**Dermonecrotic toxin (dnt) in Bordetella pertussis**

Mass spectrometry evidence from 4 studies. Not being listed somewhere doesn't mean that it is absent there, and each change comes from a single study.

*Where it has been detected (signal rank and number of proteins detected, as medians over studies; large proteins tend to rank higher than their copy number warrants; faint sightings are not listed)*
cultured cells  #970 of 1500 (3 studies, 420 to 1600)

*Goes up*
hfq deletion vs wild type, both in iron-replete medium [Bordetella pertussis Tohama I cultured in Steiner-Scholte medium]: 1.9-fold (n=4)
iron-depleted vs iron-replete medium, wild type [Bordetella pertussis Tohama I cultured in Steiner-Scholte medium]: 3-fold (n=4)
iron-depleted vs iron-replete medium, hfq mutant [Bordetella pertussis Tohama I cultured in Steiner-Scholte medium]: 2.1-fold (n=4)

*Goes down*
JN1 rplN 5'-UTR mutant vs wild type [TCA-precipitated culture supernatant of Bordetella pertussis Tohama I grown in Stainer-Scholte medium]: 2.8-fold (n=3)
50 mM MgSO4 modulating conditions vs non-modulating conditions, in wild type [Bordetella pertussis Tohama I cells grown in Stainer-Scholte medium]: 3.8-fold (n=5)